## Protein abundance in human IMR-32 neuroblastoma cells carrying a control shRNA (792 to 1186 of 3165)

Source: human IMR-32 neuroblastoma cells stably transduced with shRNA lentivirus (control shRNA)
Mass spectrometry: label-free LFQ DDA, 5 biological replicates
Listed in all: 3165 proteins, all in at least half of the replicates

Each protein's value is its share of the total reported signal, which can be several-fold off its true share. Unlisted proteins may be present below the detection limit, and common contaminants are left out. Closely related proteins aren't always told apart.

NOP2 (28S rRNA (cytosine(4447)-C(5))-methyltransferase): 0.022%; ATP6V1B2 (V-type proton ATPase subunit B, brain isoform): 0.022%; MYH9 (Myosin-9): 0.022%; SUGT1 (Protein SGT1 homolog): 0.022%; ACO2 (Aconitate hydratase, mitochondrial): 0.022%; PGD (6-phosphogluconate dehydrogenase, decarboxylating): 0.022%; TMX1 (Thioredoxin-related transmembrane protein 1): 0.022%; RBBP7 (Histone-binding protein RBBP7): 0.022%; NCAPD2 (Condensin complex subunit 1): 0.022%; SCAMP1 (Secretory carrier-associated membrane protein 1): 0.022%; DCUN1D5 (DCN1-like protein 5): 0.022%, seen in 4 of 5; TCERG1 (Transcription elongation regulator 1): 0.022%; XPO5 (Exportin-5): 0.022%; RPL22L1 (Ribosomal protein eL22-like): 0.022%; NOC2L (Nucleolar complex protein 2 homolog): 0.022%; MTHFD2 (Bifunctional methylenetetrahydrofolate dehydrogenase/cyclohydrolase, mitochondrial): 0.022%; ABCE1 (ATP-binding cassette sub-family E member 1): 0.022%; SLC25A11 (Mitochondrial 2-oxoglutarate/malate carrier protein): 0.022%; CCDC168 (Leucine-rich repeat transmembrane protein CCDC168): 0.022%, seen in 4 of 5; CHD4 (Chromodomain-helicase-DNA-binding protein 4): 0.021%.
RPA1 (Replication protein A 70 kDa DNA-binding subunit): 0.021%; EDF1 (Endothelial differentiation-related factor 1): 0.021%; LSM2 (U6 snRNA-associated Sm-like protein LSm2): 0.021%; SF3A2 (Splicing factor 3A subunit 2): 0.021%; PDHA1 (Pyruvate dehydrogenase E1 component subunit alpha, somatic form, mitochondrial): 0.021%; PPP1R7 (Protein phosphatase 1 regulatory subunit 7): 0.021%; PPID (Peptidyl-prolyl cis-trans isomerase D): 0.021%; DKC1 (H/ACA ribonucleoprotein complex subunit DKC1): 0.021%; NPM3 (Nucleoplasmin-3): 0.021%; PGM1 (Phosphoglucomutase-1): 0.021%; OTUB1 (Ubiquitin thioesterase OTUB1): 0.021%; RPL28 (Large ribosomal subunit protein eL28): 0.021%, seen in 3 of 5; IGF2BP3 (Insulin-like growth factor 2 mRNA-binding protein 3): 0.021%; HADHB (Trifunctional enzyme subunit beta, mitochondrial): 0.021%; ENSA (Alpha-endosulfine): 0.021%; LUC7L3 (Luc7-like protein 3): 0.021%; NDUFB9 (NADH dehydrogenase [ubiquinone] 1 beta subcomplex subunit 9): 0.021%; PES1 (Pescadillo homolog): 0.021%; TOMM70 (Mitochondrial import receptor subunit TOM70): 0.021%; YARS1 (Tyrosine--tRNA ligase, cytoplasmic): 0.021%.
ACTN4 (Actinin alpha 4): 0.021%; ANXA6 (Annexin A6): 0.021%; PNP (Purine nucleoside phosphorylase): 0.021%; CTNNA2 (Catenin alpha-2): 0.021%; SKP1 (S-phase kinase-associated protein 1): 0.021%; AKAP3 (A-kinase anchor protein 3): 0.021%, seen in 4 of 5; NCKAP1 (Nck-associated protein 1): 0.021%; MTCH2 (Mitochondrial carrier homolog 2): 0.021%; PDAP1 (28 kDa heat- and acid-stable phosphoprotein): 0.021%; THUMPD1 (THUMP domain-containing protein 1): 0.021%; HDLBP (Vigilin): 0.021%; PSMD2 (26S proteasome non-ATPase regulatory subunit 2): 0.021%; FBLL1 (RNA 2'-O-methyltransferase FBLL1): 0.021%, seen in 4 of 5; FHL1 (Four and a half LIM domains protein 1): 0.021%; RMDN3 (Regulator of microtubule dynamics protein 3): 0.021%; ACAA2 (3-ketoacyl-CoA thiolase, mitochondrial): 0.021%; HSD17B4 (Peroxisomal multifunctional enzyme type 2): 0.021%; BCAP31 (B-cell receptor-associated protein 31): 0.021%; RAB14 (Ras-related protein Rab-14): 0.021%; RRM1 (Ribonucleoside-diphosphate reductase large subunit): 0.021%.
CHORDC1 (Cysteine and histidine-rich domain-containing protein 1): 0.021%; GPX7 (Glutathione peroxidase 7): 0.021%; SLC25A13 (Electrogenic aspartate/glutamate antiporter SLC25A13, mitochondrial): 0.021%; ECH1 (Delta(3,5)-Delta(2,4)-dienoyl-CoA isomerase, mitochondrial): 0.02%; DNMT1 (DNA (cytosine-5)-methyltransferase 1): 0.02%; DDAH2 (Putative hydrolase DDAH2): 0.02%; SKIC8 (Superkiller complex protein 8): 0.02%; PRKCA (Protein kinase C alpha type): 0.02%, seen in 4 of 5; FUBP3 (Far upstream element-binding protein 3): 0.02%; PIN4 (Peptidyl-prolyl cis-trans isomerase NIMA-interacting 4): 0.02%; SRI (Sorcin): 0.02%; ABCF1 (ATP-binding cassette sub-family F member 1): 0.02%; USP39 (Ubiquitin carboxyl-terminal hydrolase 39): 0.02%; CTSD (Cathepsin D): 0.02%; NNT (NAD(P) transhydrogenase, mitochondrial): 0.02%; HK2 (Hexokinase-2): 0.02%; VAPB (Vesicle-associated membrane protein-associated protein B/C): 0.02%; HNRNPUL2 (Heterogeneous nuclear ribonucleoprotein U-like protein 2): 0.02%; IMMT (MICOS complex subunit MIC60): 0.02%; DLD (Dihydrolipoyl dehydrogenase, mitochondrial): 0.02%.
DLST (Dihydrolipoyllysine-residue succinyltransferase component of 2-oxoglutarate dehydrogenase complex, mitochondrial): 0.02%; HIVEP3 (Transcription factor HIVEP3): 0.02%, seen in 3 of 5; DIABLO (Diablo IAP-binding mitochondrial protein): 0.02%; ZNF207 (BUB3-interacting and GLEBS motif-containing protein ZNF207): 0.02%; CCDC137 (Coiled-coil domain-containing protein 137): 0.02%, seen in 4 of 5; OCIAD1 (OCIA domain-containing protein 1): 0.02%; NHP2 (H/ACA ribonucleoprotein complex subunit 2): 0.02%; EIF3L (Eukaryotic translation initiation factor 3 subunit L): 0.02%; PPP1CB (Serine/threonine-protein phosphatase PP1-beta catalytic subunit): 0.02%; ZNF428 (Zinc finger protein 428): 0.02%; ACADM (Medium-chain specific acyl-CoA dehydrogenase, mitochondrial): 0.02%; ACOT7 (Cytosolic acyl coenzyme A thioester hydrolase): 0.02%; PRKAR2A (cAMP-dependent protein kinase type II-alpha regulatory subunit): 0.02%; IPO7 (Importin-7): 0.019%; ACP1 (Low molecular weight phosphotyrosine protein phosphatase): 0.019%; DDOST (Dolichyl-diphosphooligosaccharide--protein glycosyltransferase 48 kDa subunit): 0.019%; PAK2 (Serine/threonine-protein kinase PAK 2): 0.019%; PSMC2 (26S proteasome regulatory subunit 7): 0.019%; GGCT (Gamma-glutamylcyclotransferase): 0.019%; SMARCA4 (SWI/SNF related BAF chromatin remodeling complex subunit ATPase 4): 0.019%.
APMAP (Adipocyte plasma membrane-associated protein): 0.019%; NCBP1 (Nuclear cap-binding protein subunit 1): 0.019%; GSPT1 (Eukaryotic peptide chain release factor GTP-binding subunit ERF3A): 0.019%; PFKL (ATP-dependent 6-phosphofructokinase, liver type): 0.019%; ECHS1 (Enoyl-CoA hydratase, mitochondrial): 0.019%; NDUFA6 (NADH dehydrogenase [ubiquinone] 1 alpha subcomplex subunit 6): 0.019%; SMG8 (Nonsense-mediated mRNA decay factor SMG8): 0.019%, seen in 4 of 5; EIF3J (Eukaryotic translation initiation factor 3 subunit J): 0.019%; RNPS1 (RNA-binding protein with serine-rich domain 1): 0.019%; NPEPPS (Puromycin-sensitive aminopeptidase): 0.019%; PIN1 (Peptidyl-prolyl cis-trans isomerase NIMA-interacting 1): 0.019%; EIF4E (Eukaryotic translation initiation factor 4E): 0.019%; SUPT6H (Transcription elongation factor SPT6): 0.019%; VTA1 (Vacuolar protein sorting-associated protein VTA1 homolog): 0.019%; TRIP12 (E3 ubiquitin-protein ligase TRIP12): 0.019%, seen in 3 of 5; MYCBP (c-Myc-binding protein): 0.019%; CNDP2 (Cytosolic non-specific dipeptidase): 0.019%; CSDE1 (Cold shock domain-containing protein E1): 0.019%; PEDS1-UBE2V1 (HCG2044781): 0.019%, seen in 3 of 5; NOP56 (Nucleolar protein 56): 0.019%.
LMNB2 (Lamin-B2): 0.019%; CLIC4 (Chloride intracellular channel protein 4): 0.019%; PYCR1 (Pyrroline-5-carboxylate reductase 1, mitochondrial): 0.019%; DSTN (Destrin): 0.019%; ATP5MG (ATP synthase F(0) complex subunit g, mitochondrial): 0.019%; SLC3A2 (Amino acid transporter heavy chain SLC3A2): 0.019%; NDUFA5 (NADH dehydrogenase [ubiquinone] 1 alpha subcomplex subunit 5): 0.019%; CAPZA1 (F-actin-capping protein subunit alpha-1): 0.019%; DYNC1I2 (Cytoplasmic dynein 1 intermediate chain 2): 0.019%; TRIM33 (E3 ubiquitin-protein ligase TRIM33): 0.019%; STOML2 (Stomatin-like protein 2, mitochondrial): 0.018%; HK1 (Hexokinase-1): 0.018%; GMPS (GMP synthase [glutamine-hydrolyzing]): 0.018%; OGT (UDP-N-acetylglucosamine--peptide N-acetylglucosaminyltransferase 110 kDa subunit): 0.018%; CDC42 (Cell division control protein 42 homolog): 0.018%; CDV3 (Protein CDV3 homolog): 0.018%; LDB1 (LIM domain-binding protein 1): 0.018%; NIP7 (60S ribosome subunit biogenesis protein NIP7 homolog): 0.018%; NT5DC2 (5'-nucleotidase domain-containing protein 2): 0.018%; FERMT2 (Fermitin family homolog 2): 0.018%.
ALDH18A1 (Delta-1-pyrroline-5-carboxylate synthase): 0.018%; EIF6 (Eukaryotic translation initiation factor 6): 0.018%; ETF1 (Eukaryotic peptide chain release factor subunit 1): 0.018%; CUL4A (Cullin-4A): 0.018%, seen in 4 of 5; GSTM3 (Glutathione S-transferase Mu 3): 0.018%; OSBP (Oxysterol-binding protein 1): 0.018%; PAPSS1 (Bifunctional 3'-phosphoadenosine 5'-phosphosulfate synthase 1): 0.018%; SNRNP40 (U5 small nuclear ribonucleoprotein 40 kDa protein): 0.018%; LARP1 (La-related protein 1): 0.018%; RAB2A (Ras-related protein Rab-2A): 0.018%; MYBBP1A (Myb-binding protein 1A): 0.018%; CTNNBL1 (Beta-catenin-like protein 1): 0.018%; ARPC3 (Actin-related protein 2/3 complex subunit 3): 0.018%; PRXL2A (Peroxiredoxin-like 2A): 0.018%; CSNK2B (Casein kinase II subunit beta): 0.018%; NDUFB10 (NADH dehydrogenase [ubiquinone] 1 beta subcomplex subunit 10): 0.018%; OGDH (2-oxoglutarate dehydrogenase complex component E1): 0.018%; FKBP2 (Peptidyl-prolyl cis-trans isomerase FKBP2): 0.018%; GPRIN1 (G protein-regulated inducer of neurite outgrowth 1): 0.018%; CETN2 (Centrin-2): 0.018%, seen in 4 of 5.
CDH2 (Cadherin-2): 0.018%; TXNDC17 (Thioredoxin domain-containing protein 17): 0.018%; SRRT (Serrate RNA effector molecule homolog): 0.018%; NDUFA10 (NADH dehydrogenase [ubiquinone] 1 alpha subcomplex subunit 10, mitochondrial): 0.018%; VPS26A (Vacuolar protein sorting-associated protein 26A): 0.018%; TSFM (Elongation factor Ts, mitochondrial): 0.018%; ZNF326 (DBIRD complex subunit ZNF326): 0.018%; NDUFS2 (NADH dehydrogenase [ubiquinone] iron-sulfur protein 2, mitochondrial): 0.018%; TPX2 (Targeting protein for Xklp2): 0.018%, seen in 3 of 5; ARID1A (AT-rich interactive domain-containing protein 1A): 0.018%; DCTN2 (Dynactin subunit 2): 0.018%; ACIN1 (Apoptotic chromatin condensation inducer 1): 0.018%; NDUFS1 (NADH-ubiquinone oxidoreductase 75 kDa subunit, mitochondrial): 0.018%; EIF4G2 (Eukaryotic translation initiation factor 4 gamma 2): 0.017%; SCAMP3 (Secretory carrier-associated membrane protein 3): 0.017%; PHPT1 (14 kDa phosphohistidine phosphatase): 0.017%; SCP2 (Sterol carrier protein 2): 0.017%; CORO1B (Coronin-1B): 0.017%; DPYSL3 (Dihydropyrimidinase-related protein 3): 0.017%; NRDC (Nardilysin): 0.017%.
HPDL (4-hydroxyphenylpyruvate dioxygenase-like protein): 0.017%; GMFB (Glia maturation factor beta): 0.017%, seen in 4 of 5; SUCLG1 (Succinate--CoA ligase [ADP/GDP-forming] subunit alpha, mitochondrial): 0.017%; ZFR (Zinc finger RNA-binding protein): 0.017%; FLNB (Filamin-B): 0.017%; GSTM1 (Glutathione S-transferase Mu 1): 0.017%; IGSF10 (Immunoglobulin superfamily member 10): 0.017%, seen in 3 of 5; ACAT1 (Acetyl-CoA acetyltransferase, mitochondrial): 0.017%; FKBP5 (Peptidyl-prolyl cis-trans isomerase FKBP5): 0.017%; PYGB (Glycogen phosphorylase, brain form): 0.017%; PRMT5 (Protein arginine N-methyltransferase 5): 0.017%; UBE2T (Ubiquitin-conjugating enzyme E2 T): 0.017%; GNS (N-acetylglucosamine-6-sulfatase): 0.017%; TXNDC12 (Thioredoxin domain-containing protein 12): 0.017%; KDM1A (Lysine-specific histone demethylase 1A): 0.017%; PFDN6 (Prefoldin subunit 6): 0.017%; H3C1/H3-3A/H3-5 (Histone H3.1): 0.017%; PPIL1 (Peptidyl-prolyl cis-trans isomerase-like 1): 0.017%; SRRM2 (Serine/arginine repetitive matrix protein 2): 0.017%; KPNA4 (Importin subunit alpha-3): 0.017%.
CAT (Catalase): 0.017%; DBNL (Drebrin-like protein): 0.017%; PC (Pyruvate carboxylase, mitochondrial): 0.017%; HARS1 (Histidine--tRNA ligase, cytoplasmic): 0.017%; NIPSNAP2 (Protein NipSnap homolog 2): 0.017%; COPA (Coatomer subunit alpha): 0.017%; PSMD8 (26S proteasome non-ATPase regulatory subunit 8): 0.017%; WDR82 (WD repeat-containing protein 82): 0.017%; LUC7L (Putative RNA-binding protein Luc7-like 1): 0.017%; ARL8A (ADP-ribosylation factor-like protein 8A): 0.017%; PPT1 (Palmitoyl-protein thioesterase 1): 0.017%; SPECC1L (Cytospin-A): 0.017%, seen in 4 of 5; ESYT1 (Extended synaptotagmin-1): 0.017%; DYNLL2 (Dynein light chain 2, cytoplasmic): 0.017%; PPM1G (Protein phosphatase 1G): 0.017%; EIF1AX (Eukaryotic translation initiation factor 1A, X-chromosomal): 0.017%; HCFC1 (Host cell factor 1): 0.017%; TRMT61A (tRNA (adenine(58)-N(1))-methyltransferase catalytic subunit TRMT61A): 0.017%; RPRD1B (Regulation of nuclear pre-mRNA domain-containing protein 1B): 0.017%; STXBP1 (Syntaxin-binding protein 1): 0.017%.
RTRAF (RNA transcription, translation and transport factor protein): 0.017%; ZNF574 (Zinc finger protein 574): 0.017%, seen in 4 of 5; SNRPF (Small nuclear ribonucleoprotein F): 0.016%; MTA2 (Metastasis-associated protein MTA2): 0.016%; DARS1 (Aspartate--tRNA ligase, cytoplasmic): 0.016%; USP7 (Ubiquitin carboxyl-terminal hydrolase 7): 0.016%; TLN2 (Talin-2): 0.016%, seen in 4 of 5; ATXN2L (Ataxin-2-like protein): 0.016%; TBCB (Tubulin-folding cofactor B): 0.016%; TFG (Protein TFG): 0.016%; SNW1 (SNW domain-containing protein 1): 0.016%; API5 (Apoptosis inhibitor 5): 0.016%; DPYSL5 (Dihydropyrimidinase-related protein 5): 0.016%; LETM1 (Mitochondrial proton/calcium exchanger protein): 0.016%; EXOSC5 (Exosome complex component RRP46): 0.016%; VPS29 (Vacuolar protein sorting-associated protein 29): 0.016%; CCDC47 (PAT complex subunit CCDC47): 0.016%; LARS1 (Leucine--tRNA ligase, cytoplasmic): 0.016%; TPD52L2 (Tumor protein D54): 0.016%; BZW2 (eIF5-mimic protein 1): 0.016%.
HELLS (Lymphoid-specific helicase): 0.016%; UFM1 (Ubiquitin-fold modifier 1): 0.016%, seen in 4 of 5; AHNAK (Neuroblast differentiation-associated protein AHNAK): 0.016%; RAB21 (Ras-related protein Rab-21): 0.016%; GDAP1 (Ganglioside-induced differentiation-associated protein 1): 0.016%; SMU1 (WD40 repeat-containing protein SMU1): 0.016%; LAMTOR5 (Ragulator complex protein LAMTOR5): 0.016%; LONP1 (Lon protease homolog, mitochondrial): 0.016%; SMARCD1 (SWI/SNF-related matrix-associated actin-dependent regulator of chromatin subfamily D member 1): 0.016%; XRN2 (5'-3' exoribonuclease 2): 0.016%; EIF2B1 (Translation initiation factor eIF2B subunit alpha): 0.016%; RAB5C (Ras-related protein Rab-5C): 0.016%; SART3 (Spliceosome associated factor 3, U4/U6 recycling protein): 0.016%; NUP93 (Nuclear pore complex protein Nup93): 0.016%; CENPV (Centromere protein V): 0.016%; COX6C (Cytochrome c oxidase subunit 6C): 0.016%; ALDH1L2 (Mitochondrial 10-formyltetrahydrofolate dehydrogenase): 0.016%; TOP2A (DNA topoisomerase 2-alpha): 0.016%; BOD1L1 (Biorientation of chromosomes in cell division protein 1-like 1): 0.016%; CRYZ (Quinone oxidoreductase): 0.016%.
CRTAP (Cartilage-associated protein): 0.016%, seen in 4 of 5; KARS1 (Lysine--tRNA ligase): 0.016%; EXOSC7 (Exosome complex component RRP42): 0.016%; SF3B5 (Splicing factor 3B subunit 5): 0.016%; ZWILCH (Protein zwilch homolog): 0.016%, seen in 3 of 5; GRHPR (Glyoxylate reductase/hydroxypyruvate reductase): 0.016%; SMC3 (Structural maintenance of chromosomes protein 3): 0.016%; CDC37 (Hsp90 co-chaperone Cdc37): 0.016%; LIMK2 (LIM domain kinase 2): 0.016%; PSPH (Phosphoserine phosphatase): 0.016%; HDHD5 (Haloacid dehalogenase-like hydrolase domain-containing 5): 0.016%; POLDIP3 (Polymerase delta-interacting protein 3): 0.016%; ARPC5 (Actin-related protein 2/3 complex subunit 5): 0.016%; ZRANB2 (Zinc finger Ran-binding domain-containing protein 2): 0.016%; ATP6V1G1 (V-type proton ATPase subunit G 1): 0.016%; CYC1 (Cytochrome c1, heme protein, mitochondrial): 0.016%; RRM2 (Ribonucleoside-diphosphate reductase subunit M2): 0.016%; AASDHPPT (L-aminoadipate-semialdehyde dehydrogenase-phosphopantetheinyl transferase): 0.016%; NSUN2 (RNA cytosine C(5)-methyltransferase NSUN2): 0.016%; TBL3 (Transducin beta-like protein 3): 0.016%.
SF3B6 (Splicing factor 3B subunit 6): 0.016%; POLR2A (DNA-directed RNA polymerase II subunit RPB1): 0.016%; NUDT5 (ADP-sugar pyrophosphatase): 0.016%; GLS (Glutaminase kidney isoform, mitochondrial): 0.016%; RAP1GDS1 (Rap1 GTPase-GDP dissociation stimulator 1): 0.016%; SMARCA5 (SWI/SNF-related matrix-associated actin-dependent regulator of chromatin subfamily A member 5): 0.016%; UTP4 (U3 small nucleolar RNA-associated protein 4 homolog): 0.016%, seen in 4 of 5; STRBP (Spermatid perinuclear RNA-binding protein): 0.016%; WDR5 (WD repeat-containing protein 5): 0.016%; HAT1 (Histone acetyltransferase type B catalytic subunit): 0.015%; SATB1 (DNA-binding protein SATB1): 0.015%; GCN1 (Stalled ribosome sensor GCN1): 0.015%; PHOX2B (Paired mesoderm homeobox protein 2B): 0.015%; UQCRB (Cytochrome b-c1 complex subunit 7): 0.015%, seen in 4 of 5; PACSIN2 (Protein kinase C and casein kinase substrate in neurons protein 2): 0.015%; EML4 (Echinoderm microtubule-associated protein-like 4): 0.015%; GNPDA1 (Glucosamine-6-phosphate deaminase 1): 0.015%; FIS1 (Mitochondrial fission 1 protein): 0.015%; DDAH1 (N(G),N(G)-dimethylarginine dimethylaminohydrolase 1): 0.015%; BPNT1 (3'(2'),5'-bisphosphate nucleotidase 1): 0.015%.
WARS1 (Tryptophan--tRNA ligase, cytoplasmic): 0.015%; NUCB1 (Nucleobindin-1): 0.015%; KIAA1217 (Sickle tail protein homolog): 0.015%, seen in 4 of 5; TOMM40 (Mitochondrial import receptor subunit TOM40 homolog): 0.015%; CTBP2 (C-terminal-binding protein 2): 0.015%; RHEB (GTP-binding protein Rheb): 0.015%; PCM1 (Pericentriolar material 1 protein): 0.015%, seen in 4 of 5; VAT1 (Synaptic vesicle membrane protein VAT-1 homolog): 0.015%; KNTC1 (Kinetochore-associated protein 1): 0.015%, seen in 3 of 5; UQCR10 (Cytochrome b-c1 complex subunit 9): 0.015%; TIMM44 (Mitochondrial import inner membrane translocase subunit TIM44): 0.015%; RBM15 (RNA-binding protein 15): 0.015%; CSTB (Cystatin-B): 0.015%; IMPA1 (Inositol monophosphatase 1): 0.015%; TFCP2 (Alpha-globin transcription factor CP2): 0.015%; CBR1 (Carbonyl reductase [NADPH] 1): 0.015%; GLRX3 (Glutaredoxin-3): 0.015%; SMARCE1 (SWI/SNF-related matrix-associated actin-dependent regulator of chromatin subfamily E member 1): 0.015%; UHRF1 (E3 ubiquitin-protein ligase UHRF1): 0.015%; PSMD11 (26S proteasome non-ATPase regulatory subunit 11): 0.015%.
CDC42BPB (Serine/threonine-protein kinase MRCK beta): 0.015%, seen in 4 of 5; WDR1 (WD repeat-containing protein 1): 0.015%; PSMC1 (26S proteasome regulatory subunit 4): 0.015%; PPA2 (Inorganic pyrophosphatase 2, mitochondrial): 0.015%; FAM162B (Protein FAM162B): 0.015%; DDX18 (ATP-dependent RNA helicase DDX18): 0.015%; TSNAX (Translin-associated protein X): 0.015%; LMAN2 (Vesicular integral-membrane protein VIP36): 0.015%; GRWD1 (Glutamate-rich WD repeat-containing protein 1): 0.015%; BAIAP2 (BAR/IMD domain-containing adapter protein 2): 0.015%; CDC5L (Cell division cycle 5-like protein): 0.015%; KLC1 (Kinesin light chain 1): 0.015%; APPL2 (DCC-interacting protein 13-beta): 0.015%, seen in 3 of 5; MCRIP1 (Mapk-regulated corepressor-interacting protein 1): 0.015%; ABCF2 (ATP-binding cassette sub-family F member 2): 0.015%; MLLT11 (Protein AF1q): 0.015%; POLR2E (DNA-directed RNA polymerases I, II, and III subunit RPABC1): 0.015%, seen in 4 of 5; GPX1 (Glutathione peroxidase 1): 0.015%; TIMM8A (Mitochondrial import inner membrane translocase subunit Tim8 A): 0.015%; NUP160 (Nuclear pore complex protein Nup160): 0.015%.
PEPD (Xaa-Pro dipeptidase): 0.015%; ARHGAP35 (Rho GTPase-activating protein 35): 0.015%, seen in 3 of 5; GOT1 (Aspartate aminotransferase, cytoplasmic): 0.015%; PSMC5 (26S proteasome regulatory subunit 8): 0.015%; MACROH2A2 (Core histone macro-H2A.2): 0.015%; SURF4 (Surfeit locus protein 4): 0.015%; LBR (Delta(14)-sterol reductase LBR): 0.015%; TIMM13 (Mitochondrial import inner membrane translocase subunit Tim13): 0.015%; DCAF7 (DDB1- and CUL4-associated factor 7): 0.015%; HDGFL2 (Hepatoma-derived growth factor-related protein 2): 0.015%; SEPHS1 (Selenide, water dikinase 1): 0.015%; RNH1 (Ribonuclease inhibitor): 0.015%; VAMP2/VAMP3 (Vesicle-associated membrane protein 2): 0.015%; NAA15 (N-alpha-acetyltransferase 15, NatA auxiliary subunit): 0.014%; RALA (Ras-related protein Ral-A): 0.014%; DHCR24 (Delta(24)-sterol reductase): 0.014%; RARS1 (Arginine--tRNA ligase, cytoplasmic): 0.014%; CCAR1 (Cell division cycle and apoptosis regulator protein 1): 0.014%; AK4 (Adenylate kinase 4, mitochondrial): 0.014%; PBRM1 (Protein polybromo-1): 0.014%, seen in 4 of 5.
TUBG1/TUBG2 (Tubulin gamma-1 chain): 0.014%; HMGCS1 (Hydroxymethylglutaryl-CoA synthase, cytoplasmic): 0.014%; PRRC2A (Protein PRRC2A): 0.014%; ANK2 (Ankyrin-2): 0.014%; ATP5F1D (ATP synthase F(1) complex subunit delta, mitochondrial): 0.014%, seen in 3 of 5; DDX23 (Probable ATP-dependent RNA helicase DDX23): 0.014%; PPP2R2A (Serine/threonine-protein phosphatase 2A 55 kDa regulatory subunit B alpha isoform): 0.014%; PNPT1 (Polyribonucleotide nucleotidyltransferase 1, mitochondrial): 0.014%; SEH1L (Nucleoporin SEH1): 0.014%; RNF213 (E3 ubiquitin-protein ligase RNF213): 0.014%, seen in 4 of 5; LSM1 (U6 snRNA-associated Sm-like protein LSm1): 0.014%; PSMC4 (26S proteasome regulatory subunit 6B): 0.014%; SERPINH1 (Serpin H1): 0.014%; DIP2B (Disco-interacting protein 2 homolog B): 0.014%; TOP2B (DNA topoisomerase 2-beta): 0.014%; MTMR9 (Myotubularin-related protein 9): 0.014%, seen in 4 of 5; ATP6V1A (V-type proton ATPase catalytic subunit A): 0.014%; ERP44 (Endoplasmic reticulum resident protein 44): 0.014%; KPNA3 (Importin subunit alpha-4): 0.014%; PTK7 (Inactive tyrosine-protein kinase 7): 0.014%.
PWP1 (Periodic tryptophan protein 1 homolog): 0.014%; DACH1 (Dachshund homolog 1): 0.014%; SEC31A (Protein transport protein Sec31A): 0.014%; GLUL (Glutamine synthetase): 0.014%; CNPY3 (Protein canopy homolog 3): 0.014%; EIF3E (Eukaryotic translation initiation factor 3 subunit E): 0.014%; GTF3C4 (General transcription factor 3C polypeptide 4): 0.014%; GSR (Glutathione reductase, mitochondrial): 0.014%; ZMPSTE24 (CAAX prenyl protease 1 homolog): 0.014%; AP2B1 (AP-2 complex subunit beta): 0.014%; JPT2 (Jupiter microtubule associated homolog 2): 0.014%; EMD (Emerin): 0.014%; SNRPB2 (U2 small nuclear ribonucleoprotein B''): 0.014%; GAP43 (Neuromodulin): 0.014%; DIS3L2 (DIS3-like exonuclease 2): 0.014%.